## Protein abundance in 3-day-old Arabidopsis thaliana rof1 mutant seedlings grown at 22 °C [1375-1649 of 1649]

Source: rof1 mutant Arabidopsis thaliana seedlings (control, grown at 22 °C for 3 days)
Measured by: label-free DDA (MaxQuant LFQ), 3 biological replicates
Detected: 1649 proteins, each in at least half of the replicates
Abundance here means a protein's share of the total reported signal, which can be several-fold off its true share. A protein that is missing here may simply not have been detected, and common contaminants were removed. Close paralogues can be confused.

1375. GGPPS1 (Heterodimeric geranylgeranyl pyrophosphate synthase large subunit 1, chloroplastic) | 44 ppm, seen in 2 of 3
1376. EIF4G (Eukaryotic translation initiation factor 4G) | 44 ppm, seen in 2 of 3
1377. STR11 (Rhodanese-like domain-containing protein 11, chloroplastic) | 44 ppm, seen in 2 of 3
1378. CYP73A5 (Trans-cinnamate 4-monooxygenase) | 44 ppm, seen in 2 of 3
1379. NODGS (Nodulin/glutamine synthase-like protein) | 44 ppm, seen in 2 of 3
1380. IGPS (Indole-3-glycerol phosphate synthase, chloroplastic) | 44 ppm
1381. ACA8 (Calcium-transporting ATPase 8, plasma membrane-type) | 44 ppm
1382. RPN9B (26S proteasome non-ATPase regulatory subunit 13 homolog B) | 43 ppm, seen in 2 of 3
1383. BGLU19 (Beta-glucosidase 19) | 43 ppm
1384. BGLU42 (Beta-glucosidase 42) | 43 ppm
1385. F4P12_260 (Tetratricopeptide repeat (TPR)-like superfamily protein) | 43 ppm, seen in 2 of 3
1386. ACO4 (1-aminocyclopropane-1-carboxylate oxidase 4) | 43 ppm, seen in 2 of 3
1387. ENODL15 (Early nodulin-like protein 15) | 43 ppm, seen in 2 of 3
1388. RCE1 (NEDD8-conjugating enzyme Ubc12) | 42 ppm
1389. BLP3 (AT3g56130/F18O21_90) | 42 ppm
1390. RPP1A (Large ribosomal subunit protein P1w) | 42 ppm, seen in 2 of 3
1391. At1g29660 (GDSL esterase/lipase At1g29660) | 42 ppm, seen in 2 of 3
1392. At1g47710 (Serpin-ZX) | 42 ppm, seen in 2 of 3
1393. At2g43630 (Nucleusenvelope protein) | 42 ppm
1394. TOM2AH2 (Tetraspanin-18) | 42 ppm, seen in 2 of 3
1395. rpoC1 (DNA-directed RNA polymerase subunit beta') | 42 ppm
1396. UBP14 (Ubiquitin carboxyl-terminal hydrolase 14) | 41 ppm
1397. RAF1.2 (Rubisco accumulation factor 1.2, chloroplastic) | 41 ppm, seen in 2 of 3
1398. FER (Receptor-like protein kinase FERONIA) | 41 ppm
1399. At5g19370 (Rhodanese-like/PpiC domain-containing protein 12, chloroplastic) | 41 ppm, seen in 2 of 3
1400. SCPL49 (Serine carboxypeptidase-like 49) | 40 ppm, seen in 2 of 3
1401. At4g13360 (3-hydroxyisobutyryl-CoA hydrolase-like protein 3, mitochondrial) | 40 ppm, seen in 2 of 3
1402. SAM1 (S-adenosylmethionine synthase 1) | 40 ppm, seen in 2 of 3
1403. DRP1C (Phragmoplastin DRP1C) | 40 ppm
1404. EIF6-2 (Eukaryotic translation initiation factor 6-2) | 40 ppm, seen in 2 of 3
1405. GET3A (ATPase GET3A) | 40 ppm
1406. HIPL1 (HIPL1 protein) | 40 ppm, seen in 2 of 3
1407. MGL (Methionine gamma-lyase) | 40 ppm, seen in 2 of 3
1408. CHC1 (Clathrin heavy chain 1) | 40 ppm, seen in 2 of 3
1409. NSF (Vesicle-fusing ATPase) | 40 ppm, seen in 2 of 3
1410. At3g17940 (Aldose 1-epimerase) | 40 ppm
1411. TRN1 (Transportin-1) | 39 ppm
1412. TUBB7 (Tubulin beta-7 chain) | 39 ppm, seen in 2 of 3
1413. DHQS (3-dehydroquinate synthase, chloroplastic) | 39 ppm, seen in 2 of 3
1414. PTAC12 (Protein PLASTID TRANSCRIPTIONALLY ACTIVE 12, chloroplastic) | 39 ppm, seen in 2 of 3
1415. At4g18810 (At4g18810) | 39 ppm, seen in 2 of 3
1416. MAJ23.90 (AT5g10730/MAJ23_90) | 39 ppm, seen in 2 of 3
1417. At1g07040 (2-oxoadipate dioxygenase/decarboxylase, chloroplastic) | 38 ppm, seen in 2 of 3
1418. EMB3004 (Bifunctional 3-dehydroquinate dehydratase/shikimate dehydrogenase, chloroplastic) | 38 ppm, seen in 2 of 3
1419. T21B14.10 (GTPase Der) | 38 ppm
1420. KCS19 (3-ketoacyl-CoA synthase 19) | 38 ppm, seen in 2 of 3
1421. At1g23100 (Protein groES) | 38 ppm, seen in 2 of 3
1422. ARD2/ARD3 (Acireductone dioxygenase 2) | 38 ppm, seen in 2 of 3
1423. MUR1 (GDP-mannose 4,6 dehydratase 2) | 38 ppm, seen in 2 of 3
1424. At4g25580 (At4g25580/M7J2_50) | 38 ppm, seen in 2 of 3
1425. CBSX2 (CBS domain-containing protein CBSX2, chloroplastic) | 38 ppm, seen in 2 of 3
1426. At3g23600 (Alpha/beta-Hydrolases superfamily protein) | 38 ppm, seen in 2 of 3
1427. ABCG36/ABCG35 (ABC transporter G family member 36) | 38 ppm
1428. SYP71 (Syntaxin-71) | 38 ppm, seen in 2 of 3
1429. ABCI6 (ABC transporter I family member 6, chloroplastic) | 38 ppm, seen in 2 of 3
1430. GATB (Glutamyl-tRNA(Gln) amidotransferase subunit B, chloroplastic/mitochondrial) | 38 ppm, seen in 2 of 3
1431. At5g34940 (Heparanase-like protein 3) | 37 ppm
1432. At3g18860 (AT3g18860/MCB22_3) | 37 ppm, seen in 2 of 3
1433. ISPD (2-C-methyl-D-erythritol 4-phosphate cytidylyltransferase, chloroplastic) | 37 ppm, seen in 2 of 3
1434. CCOAOMT1 (Caffeoyl-CoA O-methyltransferase 1) | 37 ppm, seen in 2 of 3
1435. DEGP2 (Protease Do-like 2, chloroplastic) | 37 ppm, seen in 2 of 3
1436. F24D7.19 (At1g63610) | 37 ppm, seen in 2 of 3
1437. At5g42570 (Endoplasmic reticulum transmembrane protein) | 37 ppm
1438. At5g48480 (Uncharacterized protein At5g48480) | 37 ppm, seen in 2 of 3
1439. BXL6 (Probable beta-D-xylosidase 6) | 37 ppm, seen in 2 of 3
1440. PEX11E (Peroxisomal membrane protein 11E) | 37 ppm, seen in 2 of 3
1441. MCD7.8 (Pyruvate kinase) | 37 ppm, seen in 2 of 3
1442. F24M12.180 (Uncharacterized protein F24M12.180) | 37 ppm, seen in 2 of 3
1443. LEA25 (Late embryogenesis abundant domain-containing protein / LEA domain-containing protein) | 36 ppm, seen in 2 of 3
1444. At5g14030 (Translocon-associated protein subunit beta) | 36 ppm, seen in 2 of 3
1445. At1g21350 (At1g21350) | 36 ppm
1446. RANBP1B (Ran-binding protein 1 homolog b) | 36 ppm, seen in 2 of 3
1447. LGALDH (L-galactose dehydrogenase) | 36 ppm, seen in 2 of 3
1448. SEC23F (Protein transport protein SEC23 F) | 36 ppm, seen in 2 of 3
1449. TOM5 (Mitochondrial import receptor subunit TOM5 homolog) | 36 ppm, seen in 2 of 3
1450. F27H5_130 (Palmitoyl-protein thioesterase 1) | 36 ppm
1451. SECA1 (Protein translocase subunit SECA1, chloroplastic) | 36 ppm, seen in 2 of 3
1452. At1g29470 (Probable methyltransferase PMT24) | 36 ppm, seen in 2 of 3
1453. PP2AA3 (Serine/threonine-protein phosphatase 2A 65 kDa regulatory subunit A gamma isoform) | 35 ppm
1454. At1g74260 (Probable phosphoribosylformylglycinamidine synthase, chloroplastic/mitochondrial) | 35 ppm, seen in 2 of 3
1455. IMDH2 (3-isopropylmalate dehydrogenase 2, chloroplastic) | 35 ppm, seen in 2 of 3
1456. TIM13 (Mitochondrial import inner membrane translocase subunit TIM13) | 35 ppm, seen in 2 of 3
1457. SYP132 (Syntaxin-132) | 35 ppm, seen in 2 of 3
1458. At3g12800 (Peroxisomal 2,4-dienoyl-CoA reductase [(3E)-enoyl-CoA-producing]) | 35 ppm, seen in 2 of 3
1459. AGT2 (Alanine--glyoxylate aminotransferase 2 homolog 1, mitochondrial) | 35 ppm, seen in 2 of 3
1460. HIT4 (Protein HEAT INTOLERANT 4) | 35 ppm, seen in 2 of 3
1461. PAP1 (Probable plastid-lipid-associated protein 1, chloroplastic) | 35 ppm, seen in 2 of 3
1462. CSN3 (COP9 signalosome complex subunit 3) | 35 ppm, seen in 2 of 3
1463. RER4 (Protein RETICULATA-RELATED 4, chloroplastic) | 35 ppm, seen in 2 of 3
1464. RBD1 (RNA-binding (RRM/RBD/RNP motifs) family protein) | 35 ppm
1465. DHS1 (Phospho-2-dehydro-3-deoxyheptonate aldolase 1, chloroplastic) | 35 ppm
1466. RCCR (Red chlorophyll catabolite reductase, chloroplastic) | 35 ppm
1467. NAD-ME2 (NAD-dependent malic enzyme 2, mitochondrial) | 35 ppm, seen in 2 of 3
1468. CBSCBS2 (SNF1-related protein kinase regulatory subunit gamma-1-like) | 34 ppm
1469. At4g15545 (Uncharacterized protein At4g15545) | 34 ppm, seen in 2 of 3
1470. STR2 (Thiosulfate/3-mercaptopyruvate sulfurtransferase 2) | 34 ppm
1471. SGT1B (Protein SGT1 homolog B) | 34 ppm, seen in 2 of 3
1472. TMN12 (Transmembrane 9 superfamily member 12) | 34 ppm, seen in 2 of 3
1473. TMN1 (Transmembrane 9 superfamily member 1) | 34 ppm, seen in 2 of 3
1474. DRG3 (Developmentally-regulated G-protein 3) | 33 ppm
1475. TUBB1 (Tubulin beta-1 chain) | 33 ppm, seen in 2 of 3
1476. T26J12.6 (T26J12.6 protein) | 33 ppm, seen in 2 of 3
1477. PER73 (Peroxidase 73) | 33 ppm, seen in 2 of 3
1478. HP30-1 (Chloroplastic import inner membrane translocase subunit HP30-1) | 33 ppm, seen in 2 of 3
1479. GRF7 (14-3-3-like protein GF14 nu) | 33 ppm, seen in 2 of 3
1480. CLO/GFL (110 kDa U5 small nuclear ribonucleoprotein component CLO) | 33 ppm, seen in 2 of 3
1481. STP1 (Sugar transport protein 1) | 33 ppm, seen in 2 of 3
1482. T10K17.100 (TBCC domain-containing protein 1) | 33 ppm, seen in 2 of 3
1483. CHLG (Chlorophyll synthase, chloroplastic) | 33 ppm, seen in 2 of 3
1484. FKBP16-3 (Peptidyl-prolyl cis-trans isomerase FKBP16-3, chloroplastic) | 33 ppm, seen in 2 of 3
1485. rpoA (DNA-directed RNA polymerase subunit alpha) | 33 ppm, seen in 2 of 3
1486. APG3 (Peptide chain release factor APG3, chloroplastic) | 33 ppm, seen in 2 of 3
1487. PTAC6 (PLASTID TRANSCRIPTIONALLY ACTIVE protein 6, chloroplastic) | 32 ppm, seen in 2 of 3
1488. OHP1 (Light-harvesting complex-like protein OHP1, chloroplastic) | 32 ppm, seen in 2 of 3
1489. MVP1 (Inactive GDSL esterase/lipase-like protein 25) | 32 ppm, seen in 2 of 3
1490. LACS4 (Long chain acyl-CoA synthetase 4) | 32 ppm, seen in 2 of 3
1491. F13G24.260 (Furry) | 32 ppm, seen in 2 of 3
1492. STL2P (SEC12-like protein 2) | 32 ppm, seen in 2 of 3
1493. MRSA2/MSRA3 (Peptide methionine sulfoxide reductase A2) | 32 ppm, seen in 2 of 3
1494. PIP (Proline iminopeptidase) | 31 ppm, seen in 2 of 3
1495. GSTU5 (Glutathione S-transferase U5) | 31 ppm, seen in 2 of 3
1496. SPP2 (Probable sucrose-phosphatase 2) | 31 ppm, seen in 2 of 3
1497. ABCF3 (ABC transporter F family member 3) | 31 ppm, seen in 2 of 3
1498. At5g13030 (Selenoprotein O) | 31 ppm, seen in 2 of 3
1499. At1g78830 (EP1-like glycoprotein 2) | 31 ppm, seen in 2 of 3
1500. PSA2 (Protein PHOTOSYSTEM I ASSEMBLY 2, chloroplastic) | 31 ppm, seen in 2 of 3
1501. RH39 (DEAD-box ATP-dependent RNA helicase 39) | 31 ppm, seen in 2 of 3
1502. GER2/GER1 (Putative GDP-L-fucose synthase 2) | 31 ppm, seen in 2 of 3
1503. 4CLL7 (4-coumarate--CoA ligase-like 7) | 31 ppm, seen in 2 of 3
1504. HDT3 (Histone deacetylase HDT3) | 31 ppm, seen in 2 of 3
1505. At5g37475 (Eukaryotic translation initiation factor 3 subunit J) | 31 ppm, seen in 2 of 3
1506. HXK1 (Hexokinase-1) | 31 ppm, seen in 2 of 3
1507. PSA3 (Photosystem I assembly factor PSA3, chloroplastic) | 31 ppm, seen in 2 of 3
1508. At2g20760 (Clathrin light chain 1) | 30 ppm, seen in 2 of 3
1509. BPG2 (GTP-binding protein BRASSINAZOLE INSENSITIVE PALE GREEN 2, chloroplastic) | 30 ppm
1510. ECI2 (Enoyl-CoA delta isomerase 2, peroxisomal) | 30 ppm, seen in 2 of 3
1511. At1g65820 (Glutathione S-transferase 3, mitochondrial) | 30 ppm, seen in 2 of 3
1512. SKL1 (Probable inactive shikimate kinase like 1, chloroplastic) | 30 ppm, seen in 2 of 3
1513. CSD1 (Superoxide dismutase [Cu-Zn] 1) | 30 ppm, seen in 2 of 3
1514. AATP1 (ADP,ATP carrier protein 1, chloroplastic) | 30 ppm, seen in 2 of 3
1515. VTI11 (Vesicle transport v-SNARE 11) | 30 ppm, seen in 2 of 3
1516. HS1 (Stress-response A/B barrel domain-containing protein HS1) | 30 ppm, seen in 2 of 3
1517. RPN13 (26S proteasome regulatory subunit RPN13) | 30 ppm, seen in 2 of 3
1518. PTAC3 (Plastid transcriptionally active 3) | 29 ppm, seen in 2 of 3
1519. IQD32 (Protein IQ-DOMAIN 32) | 29 ppm, seen in 2 of 3
1520. RPP1C (Large ribosomal subunit protein P1y) | 29 ppm, seen in 2 of 3
1521. PVA11 (Vesicle-associated protein 1-1) | 29 ppm, seen in 2 of 3
1522. TOC34 (Translocase of chloroplast 34, chloroplastic) | 29 ppm, seen in 2 of 3
1523. RABA2A (Ras-related protein RABA2a) | 29 ppm, seen in 2 of 3
1524. OASC (Cysteine synthase, mitochondrial) | 29 ppm, seen in 2 of 3
1525. HMGS (Hydroxymethylglutaryl-CoA synthase) | 29 ppm, seen in 2 of 3
1526. HEXO1 (Beta-hexosaminidase 1) | 28 ppm, seen in 2 of 3
1527. NAGLU (Alpha-N-acetylglucosaminidase) | 28 ppm, seen in 2 of 3
1528. PVA12 (Vesicle-associated protein 1-2) | 28 ppm
1529. At2g37690 (phosphoribosylaminoimidazole carboxylase) | 28 ppm, seen in 2 of 3
1530. UGT74D1 (UDP-glycosyltransferase 74D1) | 27 ppm, seen in 2 of 3
1531. ASN2 (Asparagine synthetase [glutamine-hydrolyzing] 2) | 27 ppm, seen in 2 of 3
1532. UGD3 (UDP-glucose 6-dehydrogenase 3) | 27 ppm, seen in 2 of 3
1533. At4g12130 (Putative transferase At4g12130, mitochondrial) | 27 ppm, seen in 2 of 3
1534. At1g72165/T9N14_2 (MICOS complex subunit, putative (DUF543)) | 27 ppm, seen in 2 of 3
1535. BXL7 (Probable beta-D-xylosidase 7) | 27 ppm, seen in 2 of 3
1536. At3g05190 (Branched-chain-amino-acid aminotransferase-like protein 1) | 27 ppm, seen in 2 of 3
1537. At1g21440 (At1g21440) | 27 ppm, seen in 2 of 3
1538. At3g63540 (Thylakoid lumenal 19 kDa protein, chloroplastic) | 27 ppm, seen in 2 of 3
1539. PP2AA2 (Serine/threonine-protein phosphatase 2A 65 kDa regulatory subunit A beta isoform) | 27 ppm, seen in 2 of 3
1540. DAP1 (AT5g60160/f15l12_20) | 27 ppm, seen in 2 of 3
1541. At5g14450 (GDSL esterase/lipase At5g14450) | 26 ppm, seen in 2 of 3
1542. At4g29270 (Acid phosphatase-like protein) | 26 ppm, seen in 2 of 3
1543. At3g43540 (Initiation factor 4F subunit (DUF1350)) | 26 ppm, seen in 2 of 3
1544. PXN (Peroxisomal nicotinamide adenine dinucleotide carrier) | 26 ppm, seen in 2 of 3
1545. RPL13 (Large ribosomal subunit protein uL13c) | 26 ppm, seen in 2 of 3
1546. UGT73B4/UGT73B5 (UDP-glycosyltransferase 73B4) | 26 ppm, seen in 2 of 3
1547. PXM16 (Insulin-degrading enzyme-like 1, peroxisomal) | 25 ppm, seen in 2 of 3
1548. CGS1 (Cystathionine gamma-synthase 1, chloroplastic) | 25 ppm, seen in 2 of 3
1549. LAC7 (Laccase-7) | 25 ppm, seen in 2 of 3
1550. TPS7 (Probable alpha,alpha-trehalose-phosphate synthase [UDP-forming] 7) | 25 ppm, seen in 2 of 3
1551. T2E22.37 (Large ribosomal subunit protein uL10c) | 25 ppm, seen in 2 of 3
1552. OEP163 (Outer envelope pore protein 16-3, chloroplastic/mitochondrial) | 25 ppm, seen in 2 of 3
1553. WPP2 (WPP domain-containing protein 2) | 25 ppm, seen in 2 of 3
1554. ABCI8 (Iron-sulfur cluster assembly SufBD family protein ABCI8, chloroplastic) | 25 ppm, seen in 2 of 3
1555. OBAP2C (Oil body-associated protein 2C) | 25 ppm, seen in 2 of 3
1556. SPP (Stromal processing peptidase, chloroplastic) | 25 ppm, seen in 2 of 3
1557. At2g39670 (At2g39670/F17A14.4) | 24 ppm, seen in 2 of 3
1558. TIM10 (Mitochondrial import inner membrane translocase subunit TIM10) | 24 ppm, seen in 2 of 3
1559. PTAC14 (Protein PLASTID TRANSCRIPTIONALLY ACTIVE 14) | 24 ppm, seen in 2 of 3
1560. MVD1 (Diphosphomevalonate decarboxylase MVD1, peroxisomal) | 24 ppm, seen in 2 of 3
1561. ALB3 (Inner membrane protein ALBINO3, chloroplastic) | 24 ppm, seen in 2 of 3
1562. ELF5A-3 (Eukaryotic translation initiation factor 5A-3) | 24 ppm, seen in 2 of 3
1563. HCF164 (Thioredoxin-like protein HCF164, chloroplastic) | 24 ppm, seen in 2 of 3
1564. At5g14590 (Isocitrate dehydrogenase [NADP], chloroplastic/mitochondrial) | 23 ppm, seen in 2 of 3
1565. FER2 (Ferritin-2, chloroplastic) | 23 ppm, seen in 2 of 3
1566. At5g47890 (NADH dehydrogenase [ubiquinone] 1 alpha subcomplex subunit 2) | 23 ppm, seen in 2 of 3
1567. NLP3 (Omega-amidase, chloroplastic) | 23 ppm, seen in 2 of 3
1568. MES3 (Methylesterase 3) | 23 ppm, seen in 2 of 3
1569. CAT1 (Catalase-1) | 22 ppm, seen in 2 of 3
1570. At5g11560 (ER membrane protein complex subunit 1) | 22 ppm, seen in 2 of 3
1571. TOL1 (TOM1-like protein 1) | 22 ppm, seen in 2 of 3
1572. At4g11175 (Translation initiation factor IF-1, chloroplastic) | 22 ppm, seen in 2 of 3
1573. At2g30695 (peptidylprolyl isomerase) | 22 ppm, seen in 2 of 3
1574. LACS9 (Long chain acyl-CoA synthetase 9, chloroplastic) | 22 ppm, seen in 2 of 3
1575. CYT1 (Mannose-1-phosphate guanylyltransferase 1) | 22 ppm, seen in 2 of 3
1576. PLDDELTA (Phospholipase D delta) | 22 ppm, seen in 2 of 3
1577. At2g26230 (Uricase) | 22 ppm
1578. At4g29690 (Alkaline-phosphatase-like family protein) | 22 ppm, seen in 2 of 3
1579. At3g59040 (Pentatricopeptide repeat-containing protein At3g59040) | 22 ppm, seen in 2 of 3
1580. PTI11 (PTI1-like tyrosine-protein kinase 1) | 22 ppm, seen in 2 of 3
1581. At3g27570 (AT3g27570/MMJ24_12) | 21 ppm, seen in 2 of 3
1582. CYP97A3 (Protein LUTEIN DEFICIENT 5, chloroplastic) | 21 ppm, seen in 2 of 3
1583. AAO1 (Indole-3-acetaldehyde oxidase) | 21 ppm, seen in 2 of 3
1584. COX5B-2 (Cytochrome c oxidase subunit 5b-2, mitochondrial) | 21 ppm, seen in 2 of 3
1585. SMT2 (24-methylenesterol C-methyltransferase 2) | 21 ppm, seen in 2 of 3
1586. RPL5B (Large ribosomal subunit protein uL18y) | 21 ppm, seen in 2 of 3
1587. At5g45670 (GDSL esterase/lipase At5g45670) | 20 ppm, seen in 2 of 3
1588. OST1A (Dolichyl-diphosphooligosaccharide--protein glycosyltransferase subunit 1A) | 20 ppm, seen in 2 of 3
1589. TMK4 (Receptor-like kinase TMK4) | 20 ppm, seen in 2 of 3
1590. DRP3A (Dynamin-related protein 3A) | 20 ppm, seen in 2 of 3
1591. FTSH1 (ATP-dependent zinc metalloprotease FTSH 1, chloroplastic) | 20 ppm, seen in 2 of 3
1592. RPL10AB (Large ribosomal subunit protein uL1y) | 20 ppm, seen in 2 of 3
1593. PPD4 (PsbP domain-containing protein 4, chloroplastic) | 20 ppm, seen in 2 of 3
1594. HSP70-17/OFUT29 (Heat shock 70 kDa protein 17) | 19 ppm, seen in 2 of 3
1595. ECA4/ECA1 (Calcium-transporting ATPase 4, endoplasmic reticulum-type) | 19 ppm, seen in 2 of 3
1596. At5g11340 (Acyl-CoA N-acyltransferases (NAT) superfamily protein) | 19 ppm, seen in 2 of 3
1597. PER22 (Peroxidase 22) | 19 ppm, seen in 2 of 3
1598. RGP3 (UDP-arabinopyranose mutase 3) | 19 ppm, seen in 2 of 3
1599. HINT (HISTIDINE TRIAD NUCLEOTIDE-BINDING 2) | 19 ppm, seen in 2 of 3
1600. MSJ1.9 (2-nitropropane dioxygenase-like protein) | 19 ppm, seen in 2 of 3
1601. CSN4 (COP9 signalosome complex subunit 4) | 19 ppm, seen in 2 of 3
1602. RPN9A (26S proteasome non-ATPase regulatory subunit 13 homolog A) | 19 ppm, seen in 2 of 3
1603. OPR1/OPR2 (12-oxophytodienoate reductase 1) | 19 ppm, seen in 2 of 3
1604. OXR5 (TLD-domain containing nucleolar protein) | 18 ppm, seen in 2 of 3
1605. CHL (Chloroplastic lipocalin) | 18 ppm, seen in 2 of 3
1606. At4g01700 (At4g01700) | 18 ppm, seen in 2 of 3
1607. PTP1 (Protein-tyrosine-phosphatase PTP1) | 18 ppm, seen in 2 of 3
1608. GLXI-LIKE (At2g32090/F22D22.16) | 18 ppm, seen in 2 of 3
1609. SEC221 (25.3 kDa vesicle transport protein SEC22-1) | 18 ppm, seen in 2 of 3
1610. At5g66470 (GTPase ERA-like, chloroplastic) | 18 ppm, seen in 2 of 3
1611. MTX1 (Mitochondrial outer membrane import complex protein METAXIN) | 18 ppm, seen in 2 of 3
1612. ROQH (At4g31530) | 18 ppm, seen in 2 of 3
1613. RD21C (Probable cysteine protease RD21C) | 18 ppm, seen in 2 of 3
1614. UAH (Ureidoglycolate hydrolase) | 17 ppm, seen in 2 of 3
1615. At3g12260 (NADH dehydrogenase [ubiquinone] 1 alpha subcomplex subunit 6) | 17 ppm, seen in 2 of 3
1616. K19E20.8 (Uncharacterized protein At5g48960; K19E20.8) | 17 ppm, seen in 2 of 3
1617. ECP63 (Late embryogenesis abundant protein ECP63) | 17 ppm, seen in 2 of 3
1618. IDH6 (Isocitrate dehydrogenase [NAD] catalytic subunit 6, mitochondrial) | 17 ppm, seen in 2 of 3
1619. EM6 (Em-like protein GEA6) | 17 ppm, seen in 2 of 3
1620. At1g75220 (Sugar transporter ERD6-like 6) | 16 ppm, seen in 2 of 3
1621. TMN11 (Transmembrane 9 superfamily member 11) | 16 ppm, seen in 2 of 3
1622. EMB1144 (Chorismate synthase, chloroplastic) | 16 ppm, seen in 2 of 3
1623. VTE4 (Tocopherol O-methyltransferase, chloroplastic) | 16 ppm, seen in 2 of 3
1624. T22P22_200 (At5g11810) | 16 ppm, seen in 2 of 3
1625. PPC3-1.2 (Probable protein phosphatase 2C 20) | 15 ppm, seen in 2 of 3
1626. At2g18540 (Vicilin-like seed storage protein At2g18540) | 15 ppm, seen in 2 of 3
1627. SUR1 (S-alkyl-thiohydroximate lyase SUR1) | 15 ppm, seen in 2 of 3
1628. GC1 (Epimerase family protein SDR39U1 homolog, chloroplastic) | 15 ppm, seen in 2 of 3
1629. TGD2 (Protein TRIGALACTOSYLDIACYLGLYCEROL 2, chloroplastic) | 14 ppm, seen in 2 of 3
1630. SDRA (Short-chain dehydrogenase/reductase SDRA) | 14 ppm, seen in 2 of 3
1631. UGT75B1 (UDP-glycosyltransferase 75B1) | 13 ppm, seen in 2 of 3
1632. MIC10 (MICOS complex subunit MIC10) | 13 ppm, seen in 2 of 3
1633. At5g42220 (AT5g42220/K5J14_2) | 13 ppm, seen in 2 of 3
1634. F7A7.17 (Light-inducible protein ATLS1) | 13 ppm, seen in 2 of 3
1635. At5g45170 (At5g45170) | 12 ppm, seen in 2 of 3
1636. CYP98A3 (Cytochrome P450 98A3) | 12 ppm, seen in 2 of 3
1637. UGD4 (UDP-glucose 6-dehydrogenase 4) | 12 ppm, seen in 2 of 3
1638. SS1 (Starch synthase 1, chloroplastic/amyloplastic) | 12 ppm, seen in 2 of 3
1639. FZL (Probable transmembrane GTPase FZO-like, chloroplastic) | 12 ppm, seen in 2 of 3
1640. At1g67680 (Signal recognition particle subunit SRP72) | 12 ppm, seen in 2 of 3
1641. LKHA4 (Leucine aminopeptidase) | 11 ppm, seen in 2 of 3
1642. RICE1 (Protein RISC-INTERACTING CLEARING 3'-5' EXORIBONUCLEASE 1) | 11 ppm, seen in 2 of 3
1643. At2g46140 (Desiccation-related protein At2g46140) | 10 ppm, seen in 2 of 3
1644. At5g08650 (Translation factor GUF1 homolog, chloroplastic) | 10 ppm, seen in 2 of 3
1645. At4g36390 (CDK5RAP1-like protein) | 9.9 ppm, seen in 2 of 3
1646. HGO (Homogentisate 1,2-dioxygenase) | 9.8 ppm, seen in 2 of 3
1647. ND1 (NADH-ubiquinone oxidoreductase chain 1) | 9.2 ppm, seen in 2 of 3
1648. HSP70-5 (Heat shock 70 kDa protein 5) | 9.1 ppm, seen in 2 of 3
1649. UPL2 (E3 ubiquitin-protein ligase UPL2) | 8.1 ppm, seen in 2 of 3